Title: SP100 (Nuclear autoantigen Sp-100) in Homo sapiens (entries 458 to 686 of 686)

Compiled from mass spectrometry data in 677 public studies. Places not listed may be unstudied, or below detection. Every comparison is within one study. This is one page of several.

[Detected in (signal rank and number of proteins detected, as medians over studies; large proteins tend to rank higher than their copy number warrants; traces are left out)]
- MCF7 and T47D cells [no. 4900 of 7400 (1 study)]
- placenta barrier model [no. 4800 of 7000 (1 study)]
- COR-L24 cells [no. 5400 of 8500 (1 study)]
- Huh7 cells [no. 5100 of 7800 (6 studies, 3800 to 6200)]
- NCI-H660 cells [no. 5900 of 9500 (1 study)]
- embryoid bodies [no. 6100 of 8900 (1 study)]

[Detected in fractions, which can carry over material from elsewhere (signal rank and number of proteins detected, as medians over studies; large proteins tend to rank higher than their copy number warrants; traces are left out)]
- iPSC-derived cardiac fibroblast matrix, decellularized extracellular matrix [no. 540 of 5700 (1 study)]
- RPE1 cells, chromatin [no. 490 of 4600 (1 study)]
- MDA-MB-231 cells, mitochondria [no. 410 of 2100 (1 study)]
- MCF-12F cells, mitochondria [no. 420 of 2100 (1 study)]
- dermal fibroblasts, extracellular matrix [no. 400 of 1400 (1 study)]
- HCT116 cells, nucleus [no. 800 of 3500 (1 study)]
- nasal epithelial cells, mucus [no. 860 of 4000 (1 study)]
- NCI-H358 tumoroids, extracellular matrix extract [no. 710 of 2500 (1 study)]
- cerebral cortex, microvessels [no. 1200 of 6100 (1 study)]
- bronchial epithelial cells, mucus [no. 950 of 4000 (1 study)]
- SU-DHL-5 cells, chromatin [no. 960 of 3400 (1 study)]
- foreskin fibroblasts, nucleus [no. 1200 of 4500 (1 study)]
- fibroblasts, nucleus (Homo sapiens with Murine respirovirus) [no. 1500 of 6600 (1 study)]
- fibroblasts, nucleus [no. 1700 of 6600 (1 study)]
- engineered vascular tissue, soluble extract [no. 2100 of 8100 (1 study)]
- engineered vascular tissue, ECM-enriched extract (guanidine) [no. 2200 of 7800 (1 study)]

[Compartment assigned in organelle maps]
- nucleus [NCI-H1568 cells, NCI-H1975 cells, NCI-H2009 cells, SGBS preadipocytes, HCT116 cells]
- cytosol [U2OS cells, SGBS adipocytes]

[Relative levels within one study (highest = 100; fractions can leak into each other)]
- pleura cancer cell lines 100, upper aerodigestive tract cancer cell lines 61, pancreas cancer cell lines 45, urinary tract cancer cells 44, down to bone cancer cell lines 8
- HCC70 cells 100, BT-549 cells 86, HCC1187 cells 85, HCC1937 cells 73, down to SK-BR-3 cells 34
- HCC38 cells 100, MDA-MB-157 cells 80, SUM149PT cells 71, BT-20 cells 69, down to HCC1419 cells 31
- MDA-MB-231 cells 100, HCC1937 cells 71, MDA-MB-468 cells 45, BT-549 cells 41, down to HCC2157 cells 23
- foreskin fibroblasts 100, induced pluripotent stem cells 6, embryoid bodies 5
- RKO cells 100, HT-29 cells 30, induced pluripotent stem cells 13
- foreskin fibroblasts 100, embryoid bodies 27, embryonic stem cells 21
- SET-2 cells 100, KG-1a cells 92, KG-1 cells 82, THP-1 cells 82, down to Kasumi-1 cells 20
- RPMI-7951 cells 100, SK-MEL-3 cells 87, G-361 cells 48, A375 cells 31, down to SH-4 cells 27
- TALL-104 cells 100, COG-LL-356h cells 93, CCRF-SB cells 79, MHH-CALL-3 cells 69, down to PEER cells 18
- SU.86.86 cells 100, KYSE-270 cells 29, TT cells 29, COR-L24 cells 14
- HUVEC 100, iPSC-derived endothelial cells 27
- stromal vascular fraction 100, white adipose tissue 49, adipocytes 33
- RPE1 cells 100, U2OS cells 46, HCT116 cells 42, HEK293T cells 3
- SNU-387 cells 100, PH5CH hepatocytes 50, HLE cells 44, HLF cells 39, down to PLC/PRF/5 cells 8
- BLM cells 100, SK-MEL-147 cells 81, A431 cells 67, NCI-H1975 cells 61, down to NCI-H2030 cells 10
- Panc 10.05 cells 100, SW1990 cells 87, AsPC-1 cells 57, HPAC cells 47, down to PANC-1 cells 8
- RKO cells 100, GAMG cells 95, Jurkat cells 44, HepG2 cells 38, down to HEK293 cells 3
- SNU-387 cells 100, PH5CH-LTm cells 65, PH5CM-LTb1 cells 57, PH5CH cells 50, down to PLC/PRF/5 cells 8
- GIN28 cells 100, GIN8 cells 61, GIN31 cells 52, astrocytes 49
- MCF-12F cells mitochondria 100, MDA-MB-231 cells mitochondria 92, T47D cells mitochondria 23

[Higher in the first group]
- human A1847 ovarian cancer cells | dBET6-resistant vs parental | 1.9× (n=4)
- human A549 cells | NS1 G184R vs NS1 G184 virus (F103/M106 background) | 2.1× (n=6)
- human A549 cells expressing doxycycline-induced V5-tagged proteins | IFNα (500 U/ml, 16 h) vs no IFNα, in V5-EGFP expressing cells | quantified only in EGFP IFN (n=3)
- human A549 lung epithelial cells carrying an ISG15-promoter Renilla reporter (AIR cells) | wild-type IFN-beta 1x vs mock | 2× (n=3)
- human A549 lung epithelial cells carrying an ISG15-promoter Renilla reporter (AIR cells) | wild-type IFN-beta 10x vs mock | 3.7× (n=3)
- human A549 lung epithelial cells carrying an ISG15-promoter Renilla reporter (AIR cells) | IFN-beta deltaS13 1x vs mock | 3.4× (n=3)
- human A549 lung epithelial cells carrying an ISG15-promoter Renilla reporter (AIR cells) | IFN-beta deltaS13 10x vs mock | 5.1× (n=3)
- human A549 lung epithelial cells carrying an ISG15-promoter Renilla reporter (AIR cells) | IFN-beta deltaS13 vs wild-type IFN-beta, both at 1x dose | 1.6× (n=3)
- human A673 Ewing sarcoma cells with doxycycline-inducible EWSR1-FLI1 shRNA | doxycycline-induced EWSR1-FLI1 knockdown vs untreated | 1.5× (n=3)
- human stem cell-derived lung alveolar type II epithelial cells | nsp15 H235A EndoU mutant vs wild-type SARS-CoV-2 (48 h) | 2.7× (n=3)
- human stem cell-derived lung alveolar type II epithelial cells | nsp15 H235A EndoU mutant vs wild-type SARS-CoV-2 (72 h) | 2.4× (n=3)
- human stem cell-derived lung alveolar type II epithelial cells | nsp15 K290A EndoU mutant vs wild-type SARS-CoV-2 (72 h) | 3.6× (n=3)
- chromatin fraction of human BLaER1 cells | 24 h after induction vs uninduced, both DMSO vehicle | 1.9× (n=3)
- purified blood neutrophil granulocytes from humans | chronic granulomatous disease vs healthy | 1.6× (n=5)
- human blood outgrowth endothelial cells grown in culture | interferon gamma vs untreated | 2.3× (n=3)
- cultured human brain endothelial cells | interferon gamma vs untreated | 2.3× (n=3)
- human Caco-2 cells | TNFa-mix vs untreated | 1.7× (n=6)
- human Calu-3 lung adenocarcinoma cells | ancestral SARS-CoV-2 (3 days) vs UV-inactivated ancestral virus | 2.2× (n=3)
- human Calu-3 lung adenocarcinoma cells | ancestral SARS-CoV-2 (3 days) vs not infected | 2.4× (n=3)
- human Calu-3 lung adenocarcinoma cells | alpha variant SARS-CoV-2 (3 days) vs not infected | 2.2× (n=3)
- human Calu-3 lung adenocarcinoma cells | ancestral SARS-CoV-2 (7 days) vs UV-inactivated ancestral virus | 2.4× (n=3); this study has 2 more such comparisons
- engineered cardiac microtissues from human embryonic stem cell-derived cardiomyocytes and fibroblasts | hESC-macrophage engraftment vs no macrophages, day 3 | 1.7× (n=7)
- primary human CD4 T cells | 100 U interferon-beta vs vehicle at time point 7 | 1.9× (n=4)
- primary human CD4 T cells | 1000 U interferon-beta vs vehicle at time point 7 | 2× (n=4)
- colorectal cancer patient-derived organoid cells expanded in culture | interferon gamma (600 ng/ml, 48 h) vs DMSO vehicle control | 4× (n=3)
- cultured human cancer cells carrying mutant p53 R273H | p53 and p62 double knockdown vs control shRNA | 1.8× (n=2)
- cultured human cells (FamC set) | Torin vs DMSO | 1.4× (n=4)
- cultured human cells (FamB set) | Torin vs DMSO | 1.3× (n=4)
- pan-cytokeratin-positive keratinocytes laser-microdissected from FFPE skin biopsies of people | DRESS vs healthy skin | 2× (n=5)
- pan-cytokeratin-positive keratinocytes laser-microdissected from FFPE skin biopsies of people | toxic epidermal necrolysis vs healthy skin | 2.7× (n=5)
- human gingival fibroblasts cultured in vitro | HSV-1 infection 48 h vs 0 h | 1.6× (n=3)
- human gingival fibroblasts cultured in vitro | HSV-1 infection 72 h vs 0 h | 1.6× (n=3)
- human GSC456 glioblastoma stem cells | YRDC knockdown vs control knockdown, both in high threonine medium | 2× (n=4)
- human HaCaT keratinocyte cell pellets | IL-1β vs vehicle control | 1.9× (n=5)
- human HAP1 cells | USP18 knockout vs wild type, both treated with IFN | quantified only in KO + IFN (n=3)
- human HAP1 cells | IFNα2a vs untreated, in USP18 knockout | quantified only in KO + IFN (n=3)
- human HCT116 cells | indisulam (24 h) vs DMSO | 1.5× (n=6)
- human HT-29 colorectal adenocarcinoma cells | 50 µM mitragynine (24 h) vs DMSO vehicle | 1.8× (n=5)
- cultured human umbilical vein endothelial cells | interferon gamma vs untreated | 2.3× (n=3)
- NP-40-insoluble fraction of human IMR90 lung fibroblasts | replicative senescent vs proliferative | 1.7× (n=4)
- human induced pluripotent stem cells differentiated into keratinocytes in culture | passage 0 vs day 17 of differentiation | 2.2× (n=5)
- macrophages differentiated from human induced pluripotent stem cells | IFNγ plus LPS (48 h) vs untreated | 2.1× (n=3)
- macrophages differentiated from human induced pluripotent stem cells | IFNγ plus LPS vs IL-4 (48 h) | 2.5× (n=3)
- human jejunal enteroids derived from adult stem cells | basal-out suspension culture vs Matrigel culture, both in differentiation medium for 6 days | 2.6× (n=4)
- human jejunal enteroids derived from adult stem cells | apical-out suspension culture vs Matrigel culture, both in differentiation medium for 6 days | 3× (n=4)
- human JeKo-1 mantle cell lymphoma cells with CRISPR activation | CTL019 CAR-T cells (3 days) vs no CAR-T cells, non-targeting control | 2.5× (n=3)
- human MCF7 breast cancer cells | CDS2 knockout vs control sgRNA | 1.9× (n=4)
- human MCF7 breast cancer cells | STARD7 shRNA knockdown vs control shRNA | 2.2× (n=3)
- serum-free culture medium of human MDA-MB-231 breast cancer cells | palbociclib (7 days) vs DMSO | 1.4× (n=3)
- human MDA-MB-231 triple-negative breast cancer cells | radioresistant vs parental (radiosensitive) | 1.9× (n=3)
- human MHH-ES-1 Ewing sarcoma cells with doxycycline-inducible EWSR1-FLI1 shRNA | doxycycline-induced EWSR1-FLI1 knockdown vs untreated | 1.6× (n=3)
- monocyte-derived myeloid cells from healthy human blood donors | CAF-induced MDSC vs immature dendritic cells | 2.5× (n=3)
- human NCI-H1944 lung adenocarcinoma cells | IFN-γ (24 h) vs no IFN-γ, both with negative control siRNA | 1.7× (n=3)
- human NCI-H1944 lung adenocarcinoma cells | IFN-γ (48 h) vs no IFN-γ, both with negative control siRNA | 1.6× (n=3)
- human NCI-H1944 lung adenocarcinoma cells | IFN-γ (24 h) vs no IFN-γ, both with PTP4A1 siRNA | 1.9× (n=3)
- human NCI-H1944 lung adenocarcinoma cells | IFN-γ (48 h) vs no IFN-γ, both with PTP4A1 siRNA | 1.9× (n=3)
- pancreatic cells differentiated in vitro from human embryonic stem cell line HUES8 | day 59 duct-like organoids vs day 13 pancreatic progenitors | 5.5× (n=3)
- human PaTu-8902 pancreatic cancer cells | 500 nM brequinar (7 days) vs DMSO | 2.4× (n=3)
- human PaTu-8902 pancreatic cancer cells | 5 uM brequinar (7 days) vs DMSO | 1.6× (n=3)
- human RD-ES Ewing sarcoma cells with doxycycline-inducible EWSR1-FLI1 shRNA | doxycycline-induced EWSR1-FLI1 knockdown vs untreated | 2× (n=3)
- human induced pluripotent stem cell-derived retinal pigment epithelium monolayers | 48 h after enzymatic dissociation vs undissociated monolayer | 1.3× (n=3)
- human SKOV3-IP1 ovarian cancer cells | 500 nM decitabine vs untreated | 2.8× (n=3)
- human SNU-C5 colorectal cancer cells | IFNγ priming vs no priming, both infected with EPEC-0 for 2 h | 1.6× (n=2)
- human SNU-C5 colorectal cancer cells | IFNγ priming vs no priming, both infected with EPEC-1 for 2 h | 1.6× (n=2)
- human SW620 colorectal adenocarcinoma cells vs human SW480 colorectal adenocarcinoma cells | SW620 vs SW480 cells | 1.5× (n=3)
- human THP-1 monocytic cells | interferon alpha (10 ng/mL, 16 h) vs untreated | 1.4× (n=3)
- PMA-differentiated human THP-1 cells expressing dCas9-KRAB (CRISPRi) | LPS (100 ng/ml, 8 h) vs unstimulated | 1.9× (n=6)
- PMA-differentiated human THP-1 macrophages | heat-inactivated MVA (12 h) vs mock-infected (12 h) | 1.9× (n=2)
- PMA-differentiated human THP-1 macrophages | M1-like polarization (IFN-gamma + LPS) vs M0 macrophages | 1.7× (n=3)
- human TOV-112D ovarian cancer cells treated with transfection reagent | tRNALeu(TAA) transfection vs no tRNA, both with 100 nM camptothecin | quantified only in CPT + tRNALeu (n=3)
- trophoblast organoids derived from human trophoblast stem cells | BAP1 overexpression vs control | 3.9× (n=3)

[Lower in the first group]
- human 22Rv1 prostate cancer cells vs human RWPE-1 benign prostate epithelial cells | 22Rv1 prostate cancer cells vs benign RWPE-1 cells, both in MEM | quantified only in RWPE-1 MEM (n=3)
- human ASC/TERT1 adipose-derived mesenchymal stem cells carrying a control shRNA vector | osteogenic induction for 14 days vs growth medium (day 0), control shRNA cells | 1.7× (n=3)
- primary B cells isolated from human peripheral blood and cultured | EBV infection (2 days) vs uninfected | 1.4× (n=3)
- primary B cells isolated from human peripheral blood and cultured | EBV infection (4 days) vs uninfected | 1.4× (n=3)
- primary B cells isolated from human peripheral blood and cultured | EBV infection (7 days) vs uninfected | 1.5× (n=3)
- primary B cells isolated from human peripheral blood and cultured | EBV infection (14 days) vs uninfected | 1.4× (n=3)
- primary B cells isolated from human peripheral blood and cultured | EBV infection (28 days) vs uninfected | 1.3× (n=3)
- primary normal human bronchial epithelial cells (NHBE) grown in culture | DZNep vs vehicle, mock-infected | 1.8× (n=6)
- primary normal human bronchial epithelial cells (NHBE) grown in culture | SARS-CoV infection vs mock, both vehicle-treated | 1.8× (n=6)
- cultured human cells | FBL knockdown vs scrambled control, 96 h | 1.3× (n=3)
- human induced pluripotent stem cells differentiated into keratinocytes in culture | day 17 of differentiation vs day 0 | 1.5× (n=5)
- immortalized human KM155C25 skeletal muscle satellite cells | differentiation day 3 (72 h) vs proliferating myoblasts (day -1) | 1.4× (n=3)
- human LNCaP prostate cancer cells vs human RWPE-1 benign prostate epithelial cells | LNCaP prostate cancer cells vs benign RWPE-1 cells, both in MEM | 3.1× (n=3)
- early-stage non-small cell lung cancer tumours | large cell neuroendocrine carcinoma vs adenocarcinoma | 1.3× (n=10)
- laser-microdissected cells from FFPE lymph node tissue of a patient with composite lymphoma | classical Hodgkin lymphoma cells vs germinal centre B cells | 2.2× (n=4, technical repeats)
- laser-microdissected cells from FFPE lymph node tissue of a patient with composite lymphoma | classical Hodgkin lymphoma cells vs small lymphocytic lymphoma cells | 2.8× (n=4, technical repeats)
- monocyte-derived myeloid cells from healthy human blood donors vs monocytes from healthy human blood donors | M2 macrophages vs monocytes | 2.6× (n=3)
- human MM.1S multiple myeloma cells | E14 (1 µM, 18 h) vs DMSO | 2.4× (n=4)
- primary human myotubes differentiated in culture from skeletal muscle myoblasts in serum-free medium | IGF1 supplementation vs none, day 3 of differentiation | 1.9× (n=4)
- primary human myotubes differentiated in culture from skeletal muscle myoblasts in serum-free medium | IGF1 supplementation vs none, day 5 of differentiation | 2× (n=4)
- laser-microdissected cells from formalin-fixed prostate tissue of a patient with signet ring cell carcinoma | signet ring carcinoma cells vs non-cancerous epithelial cells | 1.7× (n=3)
- human RD embryonal rhabdomyosarcoma cells | STAU1 knockdown vs control | 2.6× (n=3)
- human ReNcell neural stem cells differentiated into neurons | day 3 vs day 0 of neuronal induction, 2D culture | 1.5× (n=2)
- human RWPE-1 benign prostate epithelial cells | KSFM vs MEM culture medium in RWPE-1 cells | 1.8× (n=3)
- human SUM159 breast cancer cells | MZ1-resistant vs parental | 1.8× (n=4)
- human T-5H-FC#1 myxoid liposarcoma model cells transduced with lentiviral shRNA, grown as adherent monolayer cultures | GPX1 shRNA knockdown vs non-targeting control shRNA | 2.1× (n=3)

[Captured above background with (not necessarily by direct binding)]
- anti-FLAG pull-downs from human DU145 cells | SpCas9-Flag pull-down vs negative control pull-down | quantified only in SpCas9-Flag (n=3)
- streptavidin pull-downs of biotinylated proteins from human MRC-5/hTERT lung fibroblasts expressing TurboID fusions | IRF9-TurboID vs TurboID-GFP, both with IFN-α2 for 20 min | 26× (n=3)
- streptavidin pull-downs of biotinylated proteins from human MRC-5/hTERT lung fibroblasts expressing TurboID fusions | IRF9-TurboID vs TurboID-GFP, both with IFN-α2 for 120 min | 17× (n=3)
- anti-PML immunoprecipitates from nuclear extracts of human triple-negative breast cancer cells | PML IP vs PML IP with competing PML peptide | 4.8× (n=3)
- Ni-NTA pull-downs of RNF4-TULIP2 constructs from human U2OS cells | RNF4-TULIP2 pull-down vs RNF4-TULIP2-ΔGG pull-down | quantified only in RNF4-TULIP2 (n=2)
- streptavidin pull-downs from human U2OS cell lines stably expressing TurboID constructs | TurboID-PML wild type vs TurboID alone | quantified only in PML WT (n=3)
- streptavidin pull-downs from human U2OS cell lines stably expressing TurboID constructs | TurboID-PML wild type vs TurboID alone, both with arsenic trioxide | quantified only in PML WT ATO (n=3)

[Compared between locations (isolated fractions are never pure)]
- Homo sapiens | primary adipocytes vs stromal vascular fraction | 3.1× lower (n=7)
- Homo sapiens CD4+ T cells | nucleus vs cytosol, resting cells | 11× higher (n=3)
- Homo sapiens | CD8+ T cells vs B cells | 2.1× lower (n=4)
- Homo sapiens | cultured fibroblasts vs cultured keratinocytes | 2.9× higher (n=5)
- Homo sapiens | fibroblasts vs iPSCs | 14× higher (n=3)
- Homo sapiens | foreskin fibroblasts vs H9 embryonic stem cells | 4.6× higher (n=3)
- Homo sapiens | foreskin fibroblasts vs HS980 embryonic stem cells | 4.5× higher (n=3)
- Homo sapiens foreskin fibroblasts | nuclear vs cytoplasmic fraction, mock-infected | 14× higher (n=3)
- Homo sapiens | HepG2 cells vs PH5CH hepatocytes | 3.1× lower (n=3)
- Homo sapiens | HT-29 cells vs iPSCs | 2.4× higher (n=3)
- Homo sapiens | liver sinusoidal endothelial cells vs hepatocytes | 2.8× higher (n=3)
- Homo sapiens | islets vs exocrine tissue, non-pregnant | 2.2× lower (n=6)
- Homo sapiens | RKO cells vs iPSCs | 7.8× higher (n=3)
- Homo sapiens | SCC-25 cells vs HSC-6 cells | 4.3× higher (n=3)
- Homo sapiens | whole adipose tissue vs stromal vascular fraction | 2× lower (n=7)

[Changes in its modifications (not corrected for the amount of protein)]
- S157 phosphorylation (P23497): human pancreatic ductal adenocarcinoma cells | copanlisib (24 h) vs vehicle control (24 h) | 2.1× higher (n=3)
- S157 phosphorylation (P23497): differentiated human SGBS adipocytes at day 12 | 2 µM rosiglitazone vs solvent control | 2.2× lower (n=4)
- S157 phosphorylation (P23497): human skin-derived mast cells cultured from skin | SCF (30 min) vs untreated | 1.6× lower (n=3)
- S157 phosphorylation (P23497): human skin-derived mast cells cultured from foreskin tissue | SCF (30 min) vs untreated | 1.6× lower (n=3)
- S157 phosphorylation (P23497): human SW837 colorectal cancer cells | MRTX1257 (72 h) vs DMSO | 1.4× higher (n=4)
- S157 phosphorylation (P23497): human U2OS osteosarcoma cells | ionizing irradiation vs untreated, urea lysis | 2.5× higher (n=3)
- S171 phosphorylation (P23497): human cardiac myocytes (HCM) in culture | 10% serum (10 min) vs untreated | 1.6× higher (n=4)
- S171 phosphorylation (P23497): human HaCaT cells | 10% serum (10 min) vs untreated | 3.1× higher (n=4)
- S171 phosphorylation (P23497): human MIA PaCa-2 pancreatic cancer cells | MRTX1257 (24 h) vs DMSO | 1.5× higher (n=4)
- S171 phosphorylation (P23497): human retinal pigment epithelial cells | USP7 inhibitor (2 h) vs untreated | 2.2× lower (n=3)
- S171 phosphorylation (P23497): human retinal pigment epithelial cells | USP7 inhibitor (4 h) vs untreated | 2.3× lower (n=2)
- S171 phosphorylation (P23497): human retinal pigment epithelial cells | okadaic acid vs untreated | 2× lower (n=3)
- S18 phosphorylation (P23497): primary human monocyte-derived macrophages differentiated in vitro from blood CD14+ monocytes | M2a (M-CSF, then IL-4 and IL-13) vs M1 (GM-CSF, then LPS and IFN-γ) | 3.3× lower (n=4)
- S18 phosphorylation (P23497): human pancreatic ductal adenocarcinoma cells | copanlisib (24 h) vs vehicle control (24 h) | 1.6× higher (n=3)
- S18 phosphorylation (P23497): human RPE-1 retinal pigment epithelial cells | DYRK1A(WT)-SFB overexpression vs parental | 1.6× higher (n=4)
- S18 phosphorylation (P23497): human RPE-1 retinal pigment epithelial cells | kinase-dead DYRK1A(K188R)-SFB vs wild-type DYRK1A-SFB overexpression | 2.1× lower (n=4)
- S18 phosphorylation (P23497): differentiated human SGBS adipocytes at day 12 | 2 µM rosiglitazone vs solvent control | 1.8× lower (n=4)
- S18 phosphorylation (P23497): human U251 glioblastoma cells | 10 µM L41 (72 h) vs untreated | 2.4× lower (n=4)
- S18 phosphorylation (P23497): human U251 glioblastoma cells | 10 µM ALGERNON (72 h) vs untreated | 1.9× lower (n=4)
- S180 phosphorylation (P23497): human HaCaT cells | 10% serum (10 min) vs untreated | 2× higher (n=4)
- S180 phosphorylation (P23497): human RPE1 epithelial cells | DYRK1B-SFB overexpression (doxycycline, 36 h) vs DYRK1B control line | 3× higher (n=2)
- S191 phosphorylation (P23497): human cardiac myocytes (HCM) in culture | 10% serum (10 min) vs untreated | 120× higher (n=4)
- S191 phosphorylation (P23497): human NCI-H358 lung cancer cells | MRTX1257 (24 h) vs DMSO | 1.4× higher (n=4)
- S191 phosphorylation (P23497): human SW837 colorectal cancer cells | MRTX1257 (24 h) vs DMSO | 1.5× higher (n=4)
- S231 phosphorylation (P23497): human 59M ovarian cancer cells | carboplatin vs untreated, control siRNA | 2× higher (n=4)
- S231 phosphorylation (P23497): human cardiac myocytes (HCM) in culture | 10% serum (10 min) vs untreated | 9.4× lower (n=4)
- S231 phosphorylation (P23497): human HCT116 cells | Salmonella infection (2 h) vs uninfected | 1.8× higher (n=3)
- S231 phosphorylation (P23497): human foreskin fibroblast HFF-1 cells | monkeypox virus infection (24 h) vs mock | 2.2× higher (n=5)
- S231 phosphorylation (P23497): human OVCAR5 ovarian cancer cells | cisplatin for 24 h vs untreated, V5 control cells | 2.6× higher (n=4)
- S231 phosphorylation (P23497): human OVCAR5 ovarian cancer cells | cisplatin for 24 h vs untreated, V5-CT45 cells | 3.3× higher (n=4)
- S231 phosphorylation (P23497): human PANC-1 pancreatic carcinoma cells | vvDD-IL2 vaccinia virus infection vs mock | 1.7× higher (n=4)
- S231 phosphorylation (P23497): human SW837 colorectal cancer cells | MRTX1257 (24 h) vs DMSO | 1.5× higher (n=4)
- S231 phosphorylation (P23497): human SW837 colorectal cancer cells | MRTX1257 (72 h) vs DMSO | 2.2× higher (n=4)
- S231 phosphorylation (P23497): human U251 glioblastoma cells | 10 µM L41 (72 h) vs untreated | 1.6× higher (n=4)
- S362 phosphorylation (P23497): human A549-ACE2 cells | SARS-CoV-2 infection (24 h) vs mock | 1.5× higher (n=3)
- S362 phosphorylation (P23497): human MIA PaCa-2 pancreatic cancer cells | MRTX1257 (24 h) vs DMSO | 1.5× higher (n=4)
- S362 phosphorylation (P23497): human pancreatic ductal adenocarcinoma cells | copanlisib (24 h) vs vehicle control (24 h) | 2.2× higher (n=3)
- S362 phosphorylation (P23497): differentiated human SGBS adipocytes at day 12 vs human SGBS preadipocytes | differentiated adipocytes (solvent) vs preadipocytes | 3.1× lower (n=4)
- S362 phosphorylation (P23497): human SW837 colorectal cancer cells | MRTX1257 (24 h) vs DMSO | 1.4× higher (n=4)
- S394 phosphorylation (P23497): human retinal pigment epithelial cells | USP7 inhibitor (4 h) vs untreated | 1.6× higher (n=2)
- S394 phosphorylation (P23497): human retinal pigment epithelial cells | okadaic acid vs untreated | 2.4× higher (n=3)
- S394 phosphorylation (P23497): human RPE1 epithelial cells | DYRK1B-SFB overexpression (doxycycline, 36 h) vs DYRK1B control line | 1.5× higher (n=2)
- S407 phosphorylation (P23497): human OVCAR5 ovarian cancer cells | cisplatin for 24 h vs untreated, V5 control cells | 4.1× higher (n=4)
- S407 phosphorylation (P23497): human OVCAR5 ovarian cancer cells | cisplatin for 24 h vs untreated, V5-CT45 cells | 4.8× higher (n=4)
- S407 phosphorylation (P23497): human retinal pigment epithelial cells | okadaic acid vs untreated | 1.3× lower (n=3)
- S409 phosphorylation (P23497): human OVCAR5 ovarian cancer cells | cisplatin for 24 h vs untreated, V5-CT45 cells | 2.4× higher (n=4)
- S409 and/or S410 phosphorylation (P23497): human retinal pigment epithelial cells | okadaic acid vs untreated | 1.3× lower (n=3)
- S410 phosphorylation (P23497): human RPE-1 retinal pigment epithelial cells | DYRK1A(WT)-SFB overexpression vs parental | 1.9× higher (n=4)
- S451 phosphorylation (P23497): human BL-2 Burkitt lymphoma cells | 30 min anti-IgM stimulation vs unstimulated, both with DMSO solvent | 1.6× lower (n=2)
- S451 phosphorylation (P23497): human BT-474 cells | 10% serum (10 min) vs untreated | 53× lower (n=4)
- S451 phosphorylation (P23497): human OVCAR5 ovarian cancer cells | cisplatin for 24 h vs untreated, V5 control cells | quantified only in V5 cisplatin 24h (n=4)
- S451 phosphorylation (P23497): human PANC-1 pancreatic carcinoma cells | vvDD-IL2 vaccinia virus infection vs mock | 1.4× lower (n=4)
- S451 phosphorylation (P23497): human U2OS osteosarcoma cells | ionizing irradiation vs untreated, urea lysis | 7.5× lower (n=3)
- S451 phosphorylation (P23497): human WM239a melanoma cells stably expressing BRAF V600E | trametinib (1 µM, 2 h) vs DMSO | 6.7× higher (n=4)
- S451 phosphorylation (P23497): human WM239a melanoma cells stably transfected with empty vector | 100 nM trametinib (2 h) vs DMSO | 6.8× higher (n=4)
- S452 phosphorylation (P23497): human BL-2 Burkitt lymphoma cells | 30 min anti-IgM stimulation vs unstimulated, both with DMSO solvent | 3.1× lower (n=2)
- S456 phosphorylation (P23497): human BT-474 cells | 10% serum (10 min) vs untreated | 8.5× higher (n=4)
- S476 phosphorylation (P23497): human BL-2 Burkitt lymphoma cells | 30 min anti-IgM stimulation vs unstimulated, both with DMSO solvent | 1.7× higher (n=2)
- S476 phosphorylation (P23497): human NCI-H358 lung cancer cells | MRTX1257 (24 h) vs DMSO | 1.5× lower (n=4)
- S476 phosphorylation (P23497): human NCI-H358 lung cancer cells | MRTX1257 (72 h) vs DMSO | 1.9× higher (n=4)
- S476 phosphorylation (P23497): human PANC-1 pancreatic carcinoma cells | vvDD-IL2 vaccinia virus infection vs mock | 1.4× higher (n=4)
- S476 phosphorylation (P23497): human pancreatic ductal adenocarcinoma cells | copanlisib (24 h) vs vehicle control (24 h) | 2.3× higher (n=3)
- S476 phosphorylation (P23497): human pancreatic ductal adenocarcinoma cells | copanlisib plus subasumstat (24 h) vs vehicle control (24 h) | 1.9× higher (n=3)
- S476 phosphorylation (P23497): human RPE-1 retinal pigment epithelial cells | DYRK1A(WT)-SFB overexpression vs parental | 1.8× lower (n=4)
- S476 phosphorylation (P23497): human RPE-1 retinal pigment epithelial cells | kinase-dead DYRK1A(K188R)-SFB vs wild-type DYRK1A-SFB overexpression | 1.9× higher (n=4)